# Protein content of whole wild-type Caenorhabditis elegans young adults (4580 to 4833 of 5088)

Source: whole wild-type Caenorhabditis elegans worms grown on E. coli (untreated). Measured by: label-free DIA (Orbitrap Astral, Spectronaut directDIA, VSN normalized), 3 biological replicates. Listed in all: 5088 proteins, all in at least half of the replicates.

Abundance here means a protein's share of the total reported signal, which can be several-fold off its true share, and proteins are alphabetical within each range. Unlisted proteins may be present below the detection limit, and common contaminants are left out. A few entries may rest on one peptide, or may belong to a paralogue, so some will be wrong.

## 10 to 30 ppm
acp-7 (ACid Phosphatase family)
afd-1 (Afadin)
alkb-1 (Fe2OG dioxygenase domain-containing protein)
apm-3 (AP-3 complex subunit mu)
asp-8 (Peptidase A1 domain-containing protein)
atg-16.1 (Autophagic-related protein 16.1)
atl-1 (Serine/threonine-protein kinase ATR)
B0205.13 (NADH dehydrogenase [ubiquinone] 1 alpha subcomplex subunit 1)
B0205.8 (TFG domain-containing protein)
B0334.5 (Phytoene synthase)
C01H6.4 (Flavin-containing monooxygenase)
C18D11.3 (Fcf2 domain-containing protein)
C18E9.2 (Translocation protein SEC62)
C31H2.4 (Putative protein C31H2.4)
C34C12.2 (Fibronectin type-III domain-containing protein)
ceh-100 (Homeobox domain-containing protein)
CELE_F10A3.17 (DUF38 domain-containing protein)
CELE_F13A7.1 (Major sperm protein)
CELE_F19B10.10 (RING-type domain-containing protein)
CELE_F23F1.10 (Reverse transcriptase domain-containing protein)
CELE_F34D10.4 (C2H2-type domain-containing protein)
CELE_F36A2.2 (tRNA-dihydrouridine(16/17) synthase)
CELE_F52D2.7 (Uncharacterized protein)
CELE_H35B03.2 (Ribonuclease P protein subunit p30)
CELE_K01D12.15 (DNA-binding protein)
CELE_K01H12.4 (Breast cancer type 2 susceptibility protein homolog)
CELE_M18.3 (Asparagine synthetase domain-containing protein)
CELE_R08F11.1 (Non-lysosomal glucosylceramidase)
CELE_T01C3.2 (Transcription and mRNA export factor ENY2)
CELE_T10H10.2 (Sulfhydryl oxidase)
CELE_T11G6.5 (SET domain-containing protein)
CELE_W06E11.1 (RNB domain-containing protein)
CELE_W10C8.4 (Glutathione S-transferase)
CELE_Y43F8A.2 (Lipoprotein)
CELE_Y47A7.2 (Venom polypeptide)
CELE_Y47G6A.5 (Tyrosine-protein kinase)
CELE_Y48G8AL.15 (nucleoside-diphosphate kinase)
CELE_Y56A3A.6 (WH2 domain-containing protein)
CELE_Y73E7A.8 (Mucin-5AC)
cest-13 (Carboxylic ester hydrolase)
cest-3 (Carboxylic ester hydrolase)
chd-3 (Chromodomain-helicase-DNA-binding protein 3 homolog)
clec-218 (C-type lectin domain-containing protein)
clec-51 (C-type lectin domain-containing protein)
cogc-8 (Conserved oligomeric Golgi complex subunit 8)
egl-27 (Egg-laying defective protein 27)
etc-1 (E3 ubiquitin-protein ligase etc-1)
F17E5.2 (Probable calcium-binding mitochondrial carrier F17E5.2)
faah-2 (Amidase domain-containing protein)
flh-2 (FLYWCH transcription factor 2)
gbas-1 (G-protein alpha subunit activating protein gbas-1)
gex-3 (Membrane-associated protein gex-3)
gpa-16 (Guanine nucleotide-binding protein alpha-16 subunit)
haf-2 (ABC-type antigen peptide transporter)
hmg-5 (HMG box-containing protein 5)
hpo-10 (SAC3/GANP/THP3 conserved domain-containing protein)
hsf-1 (Heat shock transcription factor hsf-1)
icpp-55 (Aminopeptidase P N-terminal domain-containing protein)
inso-1 (BTB domain-containing protein)
ints-6 (VWFA domain-containing protein)
irg-1 (Protein irg-1)
kbp-3 (Kinetochore-binding protein 3)
lab-2 (Long Arms of the Bivalent protein)
mig-15 (Serine/threonine-protein kinase mig-15)
mip-2 (HTH OST-type domain-containing protein)
mon-2 (Monensin-resistant homolog 2)
ncx-1 (Calx-beta domain-containing protein)
nduo-1 (NADH-ubiquinone oxidoreductase chain 1)
nlp-1 (Neuropeptide-like protein 1)
nol-9 (Polynucleotide 5'-hydroxyl-kinase nol-9)
pals-20 (Protein containing ALS2cr12 (ALS2CR12) signature)
pcp-1 (Putative serine protease pcp-1)
pgp-9 (p-GlycoProtein related)
pho-5 (Putative acid phosphatase 5)
pho-7 (Lysosomal acid phosphatase)
pir-1 (RNA/RNP complex-1-interacting phosphatase homolog)
pkhm-2 (PH domain-containing protein)
png-1 (Peptide-N(4)-(N-acetyl-beta-glucosaminyl)asparagine amidase)
ppgn-1 (AAA+ ATPase domain-containing protein)
ppt-1 (Palmitoyl-protein thioesterase 1)
pqn-68 (D-aminoacyl-tRNA deacylase)
ptc-1 (Protein patched homolog 1)
rbg-1 (Rab3 GTPase-activating protein catalytic subunit)
sago-1 (Piwi-like protein)
sdz-24 (OB domain-containing protein)
sec-6 (Exocyst complex component 3)
sep-1 (Separin homolog sep-1)
sex-1 (Steroid hormone receptor family member cnr14)
sna-3 (NADAR domain-containing protein)
spig-9 (Minor capsid protein)
sur-2 (Mediator of RNA polymerase II transcription subunit 23)
T19H5.4 (Uncharacterized protein T19H5.4)
taf-9 (Transcription initiation factor TFIID subunit 9)
tat-5 (Probable phospholipid-transporting ATPase tat-5)
tbc-13 (Rab-GAP TBC domain-containing protein)
tbc-17 (Rab-GAP TBC domain-containing protein)
trpp-5 (Trafficking protein particle complex subunit 5)
ttll-5 (Tubulin polyglutamylase ttll-5)
W03G11.3 (Putative alpha-L-fucosidase)
Y82E9BR.3 (ATP synthase c subunit)
ZK1098.2 (Uncharacterized protein ZK1098.2)

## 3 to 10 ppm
3A339 (3A339)
abt-1 (ABC transporter domain-containing protein)
B0507.2 (BRO1 domain-containing protein BROX homolog)
bath-40 (BTB and MATH domain-containing protein 40)
bcmo-2 (Beta,beta-carotene 9',10'-oxygenase)
bed-1 (BED-type domain-containing protein)
bet-2 (Bromo domain-containing protein)
bli-3 (Dual oxidase 1)
C08F8.2 (ATP-dependent RNA helicase SUV3 homolog, mitochondrial)
C09E9.1 (Uncharacterized protein C09E9.1)
C10G8.8 (HABP4_PAI-RBP1 domain-containing protein)
C14H10.3 (Pyridoxal-dependent decarboxylase domain-containing protein 1)
C17E7.9 (Uncharacterized protein)
C24B9.3 (VWFA domain-containing protein)
C34C12.6 (CRAL-TRIO domain-containing protein C34C12.6)
C49C3.10 (Protein kinase domain-containing protein)
CELE_D2063.1 (alcohol dehydrogenase)
CELE_E04F6.4 (PLD phosphodiesterase domain-containing protein)
CELE_F07F6.8 (Apolipoprotein L3-like)
CELE_F09B9.4 (Uncharacterized protein)
CELE_F13E9.11 (Transmembrane protein)
CELE_F15E6.6 (Xanthine dehydrogenase)
CELE_F23F1.4 (DUF7753 domain-containing protein)
CELE_F28H6.4 (SPK domain-containing protein)
CELE_F43C11.7 (RING-type domain-containing protein)
CELE_F54D8.6 (C2H2-type domain-containing protein)
CELE_F55F10.1 (Midasin)
CELE_K02C4.2 (DUF19 domain-containing protein)
CELE_K04F10.7 (Protein FAM76A)
CELE_K05C4.7 (Armadillo repeat-containing protein 1)
CELE_K08E4.3 (Uncharacterized protein)
CELE_K09E4.3 (Arginine-hydroxylase NDUFAF5, mitochondrial)
CELE_R04B5.6 (Sorbitol dehydrogenase)
CELE_R05H10.3 (Dot/Icm T4SS effector)
CELE_T04F3.4 (EF-hand domain-containing protein)
CELE_T24A6.20 (YitH acetyltransferase (GNAT) domain-containing protein)
CELE_T25G12.6 (VWFA domain-containing protein)
CELE_T26A5.6 (UDENN domain-containing protein)
CELE_W04D2.4 (C2H2-type domain-containing protein)
CELE_Y14H12B.2 (SPK domain-containing protein)
CELE_Y26E6A.3 (Methyltransferase-like 26)
CELE_Y51A2D.18 (Major facilitator superfamily (MFS) profile domain-containing protein)
CELE_Y54E5B.2 (WD_REPEATS_REGION domain-containing protein)
CELE_Y54G11A.9 (FeS cluster biogenesis domain-containing protein)
CELE_Y57G11C.22 (PRKCA-binding protein)
CELE_Y59C2A.1 (Peptidase M14 carboxypeptidase A domain-containing protein)
CELE_Y69A2AR.19 (Protein-tyrosine-phosphatase)
CELE_Y87G2A.13 (Lysosomal cobalamin transporter)
CELE_Y92H12BL.4 (MTTase N-terminal domain-containing protein)
clec-66 (C-type lectin domain-containing protein)
cox-15 (EOG090X04TT)
crh-1 (CREB homolog crh-1)
ctf-18 (AAA+ ATPase domain-containing protein)
ctn-1 (Alpha-catulin)
cul-4 (Cullin-4)
cyk-1 (WAPL domain-containing protein)
cylc-2 (Lipoprotein)
cyn-16 (Spliceosome-associated protein CWC27 homolog)
dhhc-6 (Palmitoyltransferase)
dhs-22 (DeHydrogenases, Short chain)
din-1 (Daf-12-interacting protein 1)
dot-1.1 (Histone-lysine N-methyltransferase, H3 lysine-79 specific)
dpf-1 (Dipeptidyl peptidase family member 1)
dpy-22 (Mediator of RNA polymerase II transcription subunit 12)
eaf-1 (Ell-associated factor Eaf)
efl-2 (Transcription factor efl-2)
elo-5 (Long chain fatty acid elongase 5)
endu-1 (Endoribonuclease endu-1)
epg-9 (Autophagy-related protein 101)
F35H12.5 (Uncharacterized protein F35H12.5)
F54C8.1 (Probable 3-hydroxyacyl-CoA dehydrogenase F54C8.1)
famk-1 (Extracellular serine/threonine protein kinase CeFam20)
fbn-1 (EGF-like domain-containing protein)
ftn-1 (Ferritin)
gld-4 (Poly(A) RNA polymerase gld-4)
gna-2 (Glucosamine 6-phosphate N-acetyltransferase)
hid-1 (HID-1)
hpo-12 (Mitochondrial thiamine pyrophosphate carrier)
hpr-17 (Homolog of S. Pombe Rad)
hum-6 (Unconventional myosin heavy chain 6)
ints-13 (Protein asunder)
inx-2 (Innexin-2)
ipla-3 (phospholipase A2)
itr-1 (Inositol 1,4,5-trisphosphate receptor itr-1)
kbp-4 (KNL (Kinetochore null) Binding Protein)
kdin-1 (KAP NTPase domain-containing protein)
lact-1 (Beta-lactamase-related domain-containing protein)
lam-3 (Laminin subunit alpha lam-3)
let-19 (Mediator of RNA polymerase II transcription subunit 13)
lir-2 (C2H2-type domain-containing protein)
maa-1 (ACB domain-containing protein)
mbk-1 (Dual specificity tyrosine-phosphorylation-regulated kinase mbk-1)
mcd-1 (Modifier of cell death)
mdt-30 (Glutamine/asparagine-rich protein mdt-30)
mec-17 (Alpha-tubulin N-acetyltransferase 1)
met-1 (Histone-lysine N-methyltransferase)
mlt-3 (SAM domain-containing protein)
nduv-3 (NADH dehydrogenase [ubiquinone] flavoprotein 3, mitochondrial)
nfx-1 (Transcriptional repressor NF-X1 homolog)
nhr-48 (Nuclear hormone receptor family member nhr-48)
nhr-86 (Nuclear hormone receptor family member nhr-86)
pak-1 (Serine/threonine-protein kinase pak-1)
parg-1 (Poly(ADP-ribose) glycohydrolase 1)
pcp-4 (Prolyl Carboxy Peptidase like)
pgp-1 (Multidrug resistance protein pgp-1)
pmp-1 (ABC transporter domain-containing protein)
popl-7 (Protein kish)
pos-1 (RNA-binding protein pos-1)
prcc-1 (Proline-rich protein PRCC)
ptr-8 (SSD domain-containing protein)
rbm-5 (RNA-binding protein 5)
rde-2 (SH2 domain-containing protein)
rfip-2 (FIP-RBD domain-containing protein)
rgr-1 (Mediator of RNA polymerase II transcription subunit 14)
rimb-1 (Variant SH3 domain protein)
riok-2 (Serine/threonine-protein kinase RIO2)
rpom-1 (DNA-directed RNA polymerase)
rrc-1 (GTPase-activating protein rrc-1)
saeg-1 (Suppressor of activated egl-4 protein 1)
sago-2 (Piwi domain-containing protein)
sel-11 (E3 ubiquitin-protein ligase hrd-1)
seld-1 (Probable selenide, water dikinase)
sft-1 (SURF1-like protein)
sfxn-2 (Sidoreflexin)
sgn-1 (Sarcoglycan complex subunit protein)
sir-2.1 (NAD-dependent protein deacetylase sir-2.1)
slc-25a18.2 (SLC (SoLute Carrier) homolog)
slc-30a9 (Proton-coupled zinc antiporter SLC30A9, mitochondrial)
slc-36.1 (Amino acid transporter transmembrane domain-containing protein)
snt-1 (Synaptotagmin-1)
sor-3 (Sop-2-related protein 3)
spp-15 (Saposin B-type domain-containing protein)
sqt-3 (Cuticle collagen 1)
strd-1 (STE20-related kinase adapter protein strd-1)
such-1 (Suppressor of spindle checkpoint defect 1)
suco-1 (SUN domain-containing protein)
sup-1 (Protein SUP-1)
T07F12.1 (Steroid-phosphate phosphatase)
T20B12.3 (Uncharacterized protein T20B12.3)
taf-7.2 (TAFII55 protein conserved region domain-containing protein)
tftc-3 (TPR_REGION domain-containing protein)
thoc-1 (Death domain-containing protein)
tipn-1 (Protein TIPIN homolog)
tric-1B.1 (Trimeric intracellular cation channel type 1B.1)
trpa-1 (Transient receptor potential cation channel subfamily A member 1 homolog)
ttc-7 (Tetratricopeptide repeat protein 7 N-terminal domain-containing protein)
ttll-4 (Tubulin polyglutamylase ttll-4)
ucp-4 (UnCoupling Protein (Mitochondrial substrate carrier))
ugt-16 (UDP-glucuronosyltransferase)
unc-1 (Protein unc-1)
unc-104 (Kinesin-like protein unc-104)
usp-33 (Ubiquitin carboxyl-terminal hydrolase)
yap-1 (Yes-associated protein homolog 1)